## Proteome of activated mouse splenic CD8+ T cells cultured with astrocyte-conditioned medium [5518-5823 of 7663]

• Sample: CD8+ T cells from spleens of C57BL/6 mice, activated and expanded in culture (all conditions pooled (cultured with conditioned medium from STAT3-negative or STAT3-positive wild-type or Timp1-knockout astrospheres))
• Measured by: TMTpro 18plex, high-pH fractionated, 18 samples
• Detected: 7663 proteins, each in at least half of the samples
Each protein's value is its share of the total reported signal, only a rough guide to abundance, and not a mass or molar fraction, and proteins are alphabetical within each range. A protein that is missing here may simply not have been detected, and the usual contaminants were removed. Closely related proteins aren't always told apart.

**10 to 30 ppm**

| symbol | accession | name |
| --- | --- | --- |
| Abi2 | P62484 | Abl interactor 2 |
| Acot1 | O55137 | Acyl-coenzyme A thioesterase 1 |
| Actr6 | Q9D864 | Actin-related protein 6 |
| Afap1 | Q80YS6 | Actin filament-associated protein 1 |
| Afg1l | Q3V384 | AFG1-like ATPase |
| Ago1 | Q8CJG1 | Protein argonaute-1 |
| Alas1 | Q8VC19 | 5-aminolevulinate synthase, non-specific, mitochondrial |
| Antkmt | Q501J2 | Adenine nucleotide translocase lysine N-methyltransferase |
| Ap1s2 | Q9DB50 | AP-1 complex subunit sigma-2 |
| Arl6ip4 | Q9JM93 | ADP-ribosylation factor-like protein 6-interacting protein 4 |
| Arl6ip5 | Q8R5J9 | PRA1 family protein 3 |
| Atf2 | P16951 | Cyclic AMP-dependent transcription factor ATF-2 |
| Atl1 | Q8BH66 | Atlastin-1 |
| Atox1 | O08997 | Copper transport protein ATOX1 |
| Bcas3 | Q8CCN5 | BCAS3 microtubule associated cell migration factor |
| Bcl10 | Q9Z0H7 | B-cell lymphoma/leukemia 10 |
| Bfar | Q8R079 | Bifunctional apoptosis regulator |
| Bicra | F8VPZ9 | BRD4-interacting chromatin-remodeling complex-associated protein |
| Birc2 | Q62210 | Baculoviral IAP repeat-containing protein 2 |
| Bnip3l | Q9Z2F7 | BCL2/adenovirus E1B 19 kDa protein-interacting protein 3-like |
| Bpgm | P15327 | Bisphosphoglycerate mutase |
| Brf1 | Q8CFK2 | Transcription factor IIIB 90 kDa subunit |
| Brms1 | Q99N20 | Breast cancer metastasis-suppressor 1 homolog |
| Bsdc1 | Q80Y55 | BSD domain-containing protein 1 |
| Ca6 | P18761 | Carbonic anhydrase 6 |
| Cadm4 | Q8R464 | Cell adhesion molecule 4 |
| Ccdc167 | Q9D162 | Coiled-coil domain-containing protein 167 |
| Cd81 | P35762 | CD81 antigen |
| Cd86 | P42082 | T-lymphocyte activation antigen CD86 |
| Cdan1 | Q8CC12 | Codanin-1 |
| Cdc7 | Q9Z0H0 | Cell division cycle 7-related protein kinase |
| Cdkn2a | Q64364 | Tumor suppressor ARF |
| Cdkn2aipnl | Q9D211 | CDKN2AIP N-terminal-like protein |
| Cdyl2 | Q9D5D8 | Chromodomain Y-like protein 2 |
| Cenpa | O35216 | Histone H3-like centromeric protein A |
| Cep290 | Q6A078 | Centrosomal protein of 290 kDa |
| Cep41 | Q99NF3 | Centrosomal protein of 41 kDa |
| Cfb | P04186 | Complement factor B |
| Chsy1 | Q6ZQ11 | Chondroitin sulfate synthase 1 |
| Cib1 | Q9Z0F4 | Calcium and integrin-binding protein 1 |
| Clk1 | P22518 | Dual specificity protein kinase CLK1 |
| Clmn | Q8C5W0 | Calmin |
| Cnnm3 | Q32NY4 | Metal transporter CNNM3 |
| Cnot6 | Q8K3P5 | CCR4-NOT transcription complex subunit 6 |
| Coa3 | Q9D2R6 | Cytochrome c oxidase assembly factor 3 homolog, mitochondrial |
| Commd6 | Q3V4B5 | COMM domain-containing protein 6 |
| Crtc2 | Q3U182 | CREB-regulated transcription coactivator 2 |
| Ctsh | P49935 | Pro-cathepsin H |
| Custos | Q3UY34 | Protein CUSTOS |
| Cyba | Q61462 | Cytochrome b-245 light chain |
| Cyp39a1 | Q9JKJ9 | 24-hydroxycholesterol 7-alpha-hydroxylase |
| Dab2 | P98078 | Disabled homolog 2 |
| Daglb | Q91WC9 | Diacylglycerol lipase-beta |
| Dapk2 | Q8VDF3 | Death-associated protein kinase 2 |
| Dctn5 | Q9QZB9 | Dynactin subunit 5 |
| Dctpp1 | Q9QY93 | dCTP pyrophosphatase 1 |
| Ddhd1 | Q80YA3 | Phospholipase DDHD1 |
| Dennd1c | Q8CFK6 | DENN domain-containing protein 1C |
| Dipk2a | Q3USZ8 | Divergent protein kinase domain 2A |
| Dmac2l | Q9CRA7 | ATP synthase subunit s, mitochondrial |
| Dnaja4 | Q9JMC3 | DnaJ homolog subfamily A member 4 |
| Dnmt3b | O88509 | DNA (cytosine-5)-methyltransferase 3B |
| Dyrk2 | Q5U4C9 | Dual specificity tyrosine-phosphorylation-regulated kinase 2 |
| Edrf1 | Q6GQV7 | Erythroid differentiation-related factor 1 |
| Elf4 | Q9Z2U4 | ETS-related transcription factor Elf-4 |
| Eno2 | P17183 | Gamma-enolase |
| Ercc1 | P07903 | DNA excision repair protein ERCC-1 |
| Espn | Q9ET47 | Espin |
| Fam118a | Q91YN1 | Protein FAM118A |
| Fam98c | E9PYD1 | Family with sequence similarity 98, member C |
| Fastkd1 | Q6DI86 | FAST kinase domain-containing protein 1, mitochondrial |
| Fbxo45 | Q8K3B1 | F-box/SPRY domain-containing protein 1 |
| Fgd4 | Q91ZT5 | FYVE, RhoGEF and PH domain-containing protein 4 |
| Fkbp11 | Q9D1M7 | Peptidyl-prolyl cis-trans isomerase FKBP11 |
| Fndc3c1 | Q6DFV6 | Fibronectin type III domain containing protein 3C1 |
| Foxj3 | Q8BUR3 | Forkhead box protein J3 |
| Fsaf1 | Q8CIL4 | 40S small subunit processome assembly factor 1 |
| Galnt10 | Q6P9S7 | Polypeptide N-acetylgalactosaminyltransferase 10 |
| Gask1b | Q3UPI1 | Golgi-associated kinase 1B |
| Gatad1 | Q920S3 | GATA zinc finger domain-containing protein 1 |
| Gatc | Q8CBY0 | Glutamyl-tRNA(Gln) amidotransferase subunit C, mitochondrial |
| Gemin6 | Q9CX53 | Gem-associated protein 6 |
| Ggnbp2 | Q5SV77 | Gametogenetin-binding protein 2 |
| Gid4 | Q9CPY6 | Glucose-induced degradation protein 4 homolog |
| Gins1 | Q9CZ15 | DNA replication complex GINS protein PSF1 |
| Gmnn | O88513 | Geminin |
| Golph3l | Q8R088 | Golgi phosphoprotein 3-like |
| Gpsm1 | Q6IR34 | G-protein-signaling modulator 1 |
| Gtpbp2 | Q3UJK4 | GTP-binding protein 2 |
| Gtpbp6 | Q3U6U5 | Putative GTP-binding protein 6 |
| Gxylt1 | Q3UHH8 | Glucoside xylosyltransferase 1 |
| Gzf1 | Q4VBD9 | GDNF-inducible zinc finger protein 1 |
| H2ax | P27661 | Histone H2AX |
| Hdac7 | Q8C2B3 | Histone deacetylase 7 |
| Hid1 | Q8R1F6 | Protein HID1 |
| Hint2 | Q9D0S9 | Adenosine 5'-monophosphoramidase HINT2 |
| Icam1 | P13597 | Intercellular adhesion molecule 1 |
| Ift25 | Q9D6H2 | Intraflagellar transport protein 25 homolog |
| Ift81 | O35594 | Intraflagellar transport protein 81 homolog |
| Il18r1 | Q61098 | Interleukin-18 receptor 1 |
| Il1rap | Q61730 | Interleukin-1 receptor accessory protein |
| Inpp5f | Q8CDA1 | Phosphatidylinositide phosphatase SAC2 |
| Inpp5k | Q8C5L6 | Inositol polyphosphate 5-phosphatase K |
| Irag2 | Q60664 | Inositol 1,4,5-triphosphate receptor associated 2 |
| Irf1 | P15314 | Interferon regulatory factor 1 |
| Irf4 | Q64287 | Interferon regulatory factor 4 |
| Itpk1 | Q8BYN3 | Inositol-tetrakisphosphate 1-kinase |
| Jmy | Q9QXM1 | Junction-mediating and -regulatory protein |
| Kat6a | Q8BZ21 | Histone acetyltransferase KAT6A |
| Kctd15 | Q8K0E1 | BTB/POZ domain-containing protein KCTD15 |
| Kdm1b | Q8CIG3 | Lysine-specific histone demethylase 1B |
| Kdm8 | Q9CXT6 | Bifunctional peptidase and arginyl-hydroxylase JMJD5 |
| Kif1c | O35071 | Kinesin-like protein KIF1C |
| Klf16 | P58334 | Krueppel-like factor 16 |
| L1cam | P11627 | Neural cell adhesion molecule L1 |
| Lamtor5 | Q9D1L9 | Ragulator complex protein LAMTOR5 |
| Larp1b | F6U5V1 | La ribonucleoprotein 1B |
| Lat | O54957 | Linker for activation of T-cells family member 1 |
| Lmf1 | Q3U3R4 | Lipase maturation factor 1 |
| Lpgat1 | Q91YX5 | Acyl-CoA:lysophosphatidylglycerol acyltransferase 1 |
| Lrr1 | D3YY91 | Leucine-rich repeat protein 1 |
| Lsm6 | P62313 | U6 snRNA-associated Sm-like protein LSm6 |
| Lypla1 | P97823 | Acyl-protein thioesterase 1 |
| Maco1 | Q7TQE6 | Macoilin |
| Map2 | P20357 | Microtubule-associated protein 2 |
| Mast3 | Q3U214 | Microtubule-associated serine/threonine-protein kinase 3 |
| Mastl | Q8C0P0 | Serine/threonine-protein kinase greatwall |
| Mboat2 | Q8R3I2 | Membrane-bound glycerophospholipid O-acyltransferase 2 |
| Mcrip1 | Q3UGS4 | Mapk-regulated corepressor-interacting protein 1 |
| Mink1 | Q9JM52 | Misshapen-like kinase 1 |
| Mlph | Q91V27 | Melanophilin |
| Mlx | O08609 | Max-like protein X |
| Mmtag2 | Q99LX5 | Multiple myeloma tumor-associated protein 2 homolog |
| Mocos | Q14CH1 | Molybdenum cofactor sulfurase |
| Mrfap1 | Q9CQL7 | MORF4 family-associated protein 1 |
| Mrpl23 | O35972 | Large ribosomal subunit protein uL23m |
| Mrpl32 | Q9DCI9 | Large ribosomal subunit protein bL32m |
| Mrps12 | O35680 | Small ribosomal subunit protein uS12m |
| Mrps33 | Q9D2R8 | Small ribosomal subunit protein mS33 |
| Msrb2 | Q78J03 | Methionine-R-sulfoxide reductase B2, mitochondrial |
| Mtg2 | A2AFK4 | Mitochondrial ribosome-associated GTPase 2 |
| Mysm1 | Q69Z66 | Deubiquitinase MYSM1 |
| Nab1 | Q61122 | NGFI-A-binding protein 1 |
| Nat2 | P50295 | Arylamine N-acetyltransferase 2 |
| Ndufab1 | Q9CR21 | Acyl carrier protein, mitochondrial |
| Nemp1 | Q6ZQE4 | Nuclear envelope integral membrane protein 1 |
| Neurl4 | Q5NCX5 | Neuralized-like protein 4 |
| Nlrc3 | Q5DU56 | Protein NLRC3 |
| Nme7 | Q9QXL8 | Nucleoside diphosphate kinase homolog 7 |
| Nr2c2ap | Q3TV70 | Nuclear receptor 2C2-associated protein |
| Nsl1 | Q8K305 | Kinetochore-associated protein NSL1 homolog |
| Nsun6 | Q7TS68 | tRNA (cytosine(72)-C(5))-methyltransferase NSUN6 |
| Nxt1 | Q9QZV9 | NTF2-related export protein 1 |
| Opa3 | Q505D7 | Optic atrophy 3 protein homolog |
| Otud5 | Q3U2S4 | OTU domain-containing protein 5 |
| Otulinl | Q3TVP5 | Inactive ubiquitin thioesterase OTULINL |
| Pacc1 | Q9D771 | Proton-activated chloride channel |
| Pak4 | Q8BTW9 | Serine/threonine-protein kinase PAK 4 |
| Pak6 | Q3ULB5 | Serine/threonine-protein kinase PAK 6 |
| Pald1 | P70261 | Paladin |
| Pals1 | Q9JLB2 | Protein PALS1 |
| Pard3 | Q99NH2 | Partitioning defective 3 homolog |
| Pars2 | Q8CFI5 | Probable proline--tRNA ligase, mitochondrial |
| Pax3/Pax7 | P24610 | Paired box protein Pax-3 |
| Pcmtd1 | P59913 | Protein-L-isoaspartate O-methyltransferase domain-containing protein 1 |
| Pcolce | Q61398 | Procollagen C-endopeptidase enhancer 1 |
| Pde11a | P0C1Q2 | Dual 3',5'-cyclic-AMP and -GMP phosphodiesterase 11A |
| Pde1b | Q01065 | Dual specificity calcium/calmodulin-dependent 3',5'-cyclic nucleotide phosphodiesterase 1B |
| Pdp1 | Q3UV70 | [Pyruvate dehydrogenase [acetyl-transferring]]-phosphatase 1, mitochondrial |
| Pdss2 | Q33DR3 | All trans-polyprenyl-diphosphate synthase PDSS2 |
| Pdzrn3 | Q69ZS0 | E3 ubiquitin-protein ligase PDZRN3 |
| Peg10 | Q7TN75 | Retrotransposon-derived protein PEG10 |
| Phf11 | A6H5X4 | PHD finger protein 11 |
| Phf12 | Q5SPL2 | PHD finger protein 12 |
| Phykpl | Q8R1K4 | 5-phosphohydroxy-L-lysine phospho-lyase |
| Pigx | Q99LV7 | GPI alpha-1,4-mannosyltransferase I, stabilizing subunit |
| Pik3ca | P42337 | Phosphatidylinositol 4,5-bisphosphate 3-kinase catalytic subunit alpha isoform |
| Pimreg | Q8BFY7 | Protein PIMREG |
| Pithd1 | Q8BWR2 | PITH domain-containing protein 1 |
| Polr1f | Q78WZ7 | DNA-directed RNA polymerase I subunit RPA43 |
| Pop7 | Q9DCH2 | Ribonuclease P protein subunit p20 |
| Pot1 | Q91WC1 | Protection of telomeres protein 1 |
| Ppm1l | Q8BHN0 | Protein phosphatase 1L |
| Ppp1r37 | Q8BKR5 | Protein phosphatase 1 regulatory subunit 37 |
| Prkx | Q922R0 | cAMP-dependent protein kinase catalytic subunit PRKX |
| Prmt9 | Q3U3W5 | Protein arginine N-methyltransferase 9 |
| Psmg4 | P0C7N9 | Proteasome assembly chaperone 4 |
| Pstk | Q8BP74 | L-seryl-tRNA(Sec) kinase |
| Pts | Q9R1Z7 | 6-pyruvoyl tetrahydrobiopterin synthase |
| Q8VE95 | Q8VE95 | UPF0598 protein C8orf82 homolog |
| R3hcc1l | Q8BJM3 | Coiled-coil domain-containing protein R3HCC1L |
| Rab23 | P35288 | Ras-related protein Rab-23 |
| Rabac1 | Q9Z0S9 | Prenylated Rab acceptor protein 1 |
| Rabif | Q91X96 | Guanine nucleotide exchange factor MSS4 |
| Rad1 | Q9QWZ1 | Cell cycle checkpoint protein RAD1 |
| Rap2c/Rap2a | Q8BU31 | Ras-related protein Rap-2c |
| Rbis | Q0VG62 | Ribosomal biogenesis factor |
| Rbks | Q8R1Q9 | Ribokinase |
| Rchy1 | Q9CR50 | RING finger and CHY zinc finger domain-containing protein 1 |
| Recql5 | Q8VID5 | ATP-dependent DNA helicase Q5 |
| Repin1 | Q5U4E2 | DNA-binding protein REPIN1 |
| Rere | Q80TZ9 | Arginine-glutamic acid dipeptide repeats protein |
| Retreg3 | Q9CQV4 | Reticulophagy regulator 3 |
| Rfxap | Q8VCG9 | Regulatory factor X-associated protein |
| Rinl | Q80UW3 | Ras and Rab interactor-like protein |
| Rnaset2b/Rnaset2a | C0HKG6 | Ribonuclease T2-B |
| Rnf126 | Q91YL2 | E3 ubiquitin-protein ligase RNF126 |
| Rpl22l1 | Q9D7S7 | Ribosomal protein eL22-like 1 |
| Rpp21 | Q8R040 | Ribonuclease P protein subunit p21 |
| Rpp25l | Q99JH1 | Ribonuclease P protein subunit p25-like protein |
| Rps6ka4 | Q9Z2B9 | Ribosomal protein S6 kinase alpha-4 |
| Rreb1 | Q3UH06 | Ras-responsive element-binding protein 1 |
| Rxrb | P28704 | Retinoic acid receptor RXR-beta |
| Samsn1 | P57725 | SAM domain-containing protein SAMSN-1 |
| Scaper | F8VQ70 | S phase cyclin A-associated protein in the ER |
| Sdhaf2 | Q8C6I2 | Succinate dehydrogenase assembly factor 2, mitochondrial |
| Sdsl | Q8R238 | Serine dehydratase-like |
| Secisbp2l | Q6A098 | Selenocysteine insertion sequence-binding protein 2-like |
| Selenot | P62342 | Thioredoxin reductase-like selenoprotein T |
| Selplg | Q62170 | P-selectin glycoprotein ligand 1 |
| Sephs2 | P97364 | Selenide, water dikinase 2 |
| Sgo1 | Q9CXH7 | Shugoshin 1 |
| Sharpin | Q91WA6 | Sharpin |
| Shroom2 | A2ALU4 | Protein Shroom2 |
| Sinhcaf | Q8C8M1 | SIN3-HDAC complex-associated factor |
| Sirt7 | Q8BKJ9 | NAD-dependent protein deacetylase sirtuin-7 |
| Sit1 | Q8C503 | Signaling threshold-regulating transmembrane adapter 1 |
| Slc15a4 | Q91W98 | Solute carrier family 15 member 4 |
| Slc25a25 | A2ASZ8 | Mitochondrial adenyl nucleotide antiporter SLC25A25 |
| Slc35b3 | Q922Q5 | Adenosine 3'-phospho 5'-phosphosulfate transporter 2 |
| Slc35e1 | Q8CD26 | Solute carrier family 35 member E1 |
| Slc37a4 | A0A1L1SUI3 | Solute carrier family 37 (glucose-6-phosphate transporter), member 4 |
| Slc39a11 | Q8BWY7 | Zinc transporter ZIP11 |
| Smyd4 | Q8BTK5 | Protein-lysine N-methyltransferase SMYD4 |
| Snrpc | Q62241 | U1 small nuclear ribonucleoprotein C |
| Snrpe | P62305 | Small nuclear ribonucleoprotein E |
| Sos2 | Q02384 | Son of sevenless homolog 2 |
| Spg11 | Q3UHA3 | Spatacsin |
| Spice1 | Q8C804 | Spindle and centriole-associated protein 1 |
| Spryd7 | Q3TFQ1 | SPRY domain-containing protein 7 |
| Ssbp3 | Q9D032 | Single-stranded DNA-binding protein 3 |
| Stk16 | O88697 | Serine/threonine-protein kinase 16 |
| Stx6 | Q9JKK1 | Syntaxin-6 |
| Sulf2 | Q8CFG0 | Extracellular sulfatase Sulf-2 |
| Tada1 | Q99LM9 | Transcriptional adapter 1 |
| Tango6 | Q8C3S2 | Transport and Golgi organization protein 6 homolog |
| Tarbp1 | E9Q368 | tRNA (guanosine(18)-2'-O)-methyltransferase TARBP1 |
| Tbc1d22b | Q80VE5 | TBC1 domain family, member 22B |
| Tbc1d31 | Q6NXY1 | TBC1 domain family member 31 |
| Tcf12 | Q61286 | Transcription factor 12 |
| Thap11 | Q9JJD0 | THAP domain-containing protein 11 |
| Tjap1 | Q9DCD5 | Tight junction-associated protein 1 |
| Tle4 | Q62441 | Transducin-like enhancer protein 4 |
| Tlk1 | Q8C0V0 | Serine/threonine-protein kinase tousled-like 1 |
| Tmc8 | Q7TN58 | Transmembrane channel-like protein 8 |
| Tmem120a | Q8C1E7 | Transmembrane protein 120A |
| Tmem143 | Q8VD26 | Transmembrane protein 143 |
| Tmem168 | Q91VX9 | Transmembrane protein 168 |
| Tmppe | D3Z286 | Transmembrane protein with metallophosphoesterase domain |
| Tnip2 | Q99JG7 | TNFAIP3-interacting protein 2 |
| Tnk2 | O54967 | Activated CDC42 kinase 1 |
| Tpst2 | O88856 | Protein-tyrosine sulfotransferase 2 |
| Traf1 | P39428 | TNF receptor-associated factor 1 |
| Tram1 | Q91V04 | Translocating chain-associated membrane protein 1 |
| Trdmt1 | O55055 | tRNA (cytosine(38)-C(5))-methyltransferase |
| Trim65 | Q8BFW4 | E3 ubiquitin-protein ligase TRIM65 |
| Trmt10a | Q8C1Z8 | tRNA methyltransferase 10 homolog A |
| Trub1 | Q8C0D0 | Pseudouridylate synthase TRUB1 |
| Tspan4 | Q9DCK3 | Tetraspanin-4 |
| Tssc4 | Q9JHE7 | U5 small nuclear ribonucleoprotein TSSC4 |
| Tstd2 | Q3U269 | Thiosulfate sulfurtransferase/rhodanese-like domain-containing protein 2 |
| Ttc38 | A3KMP2 | Tetratricopeptide repeat protein 38 |
| Ttn | A2ASS6 | Titin |
| Tyr | P11344 | Tyrosinase |
| Tyw3 | Q8BSA9 | tRNA wybutosine-synthesizing protein 3 homolog |
| Ube2a | Q9Z255 | Ubiquitin-conjugating enzyme E2 A |
| Ube2r2 | Q6ZWZ2 | Ubiquitin-conjugating enzyme E2 R2 |
| Ubqln2 | Q9QZM0 | Ubiquilin-2 |
| Urgcp | Q5NCI0 | Up-regulator of cell proliferation |
| Usb1 | Q91W78 | U6 snRNA phosphodiesterase 1 |
| Usp30 | Q3UN04 | Ubiquitin carboxyl-terminal hydrolase 30 |
| Vps13b | Q80TY5 | Intermembrane lipid transfer protein VPS13B |
| Vps8 | Q0P5W1 | Vacuolar protein sorting-associated protein 8 homolog |
| Wdr24 | Q8CFJ9 | GATOR2 complex protein WDR24 |
| Wdr45 | Q91VM3 | WD repeat domain phosphoinositide-interacting protein 4 |
| Yju2 | Q9D6J3 | Splicing factor YJU2 |
| Ywhab | Q9CQV8 | 14-3-3 protein beta/alpha |
| Zbtb21 | E9Q444 | Zinc finger and BTB domain containing 21 |
| Zbtb32 | Q9JKD9 | Zinc finger and BTB domain-containing protein 32 |
| Zc3h8 | Q9JJ48 | Zinc finger CCCH domain-containing protein 8 |
| Zc3hav1l | Q8BFR1 | Zinc finger CCCH-type antiviral protein 1-like |
| Zcchc7 | B1AX39 | Zinc finger CCHC domain-containing protein 7 |
| Zcrb1 | Q9CZ96 | Zinc finger CCHC-type and RNA-binding motif-containing protein 1 |
| Zdhhc21 | Q9D270 | Palmitoyltransferase ZDHHC21 |
| Zfp36l1 | P23950 | mRNA decay activator protein ZFP36L1 |
| Zfp729a | Q4QQP3 | Zinc finger protein 729a |
| Zfpm1 | O35615 | Zinc finger protein ZFPM1 |
| Zmiz2 | Q8CIE2 | Zinc finger MIZ domain-containing protein 2 |
| Znf142 | G5E869 | Zinc finger protein 142 |
| Znf451 | Q8C0P7 | E3 SUMO-protein ligase ZNF451 |
| Znf48 | Q3US17 | Zinc finger protein 48 |
| Znf639 | Q99KZ6 | Zinc finger protein 639 |
| Znf655 | Q9CZP3 | Zinc finger protein 655 |
| Znf771 | Q8BJ90 | Zinc finger protein 771 |
| Znhit3 | Q9CQK1 | Zinc finger HIT domain-containing protein 3 |
| Zscan21 | Q07231 | Zinc finger and SCAN domain-containing protein 21 |